**Neurospora crassa NCU07947 – Glycolipid transfer protein HET-C2 [Q7S937]**

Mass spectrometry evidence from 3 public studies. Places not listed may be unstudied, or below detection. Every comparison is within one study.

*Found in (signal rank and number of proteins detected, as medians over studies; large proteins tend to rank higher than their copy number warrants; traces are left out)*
cultured cells: #880 of 3200 (2 studies, 720 to 1000)
mycelium: #1200 of 3600 (1 study)
conidia: #1200 of 3600 (1 study)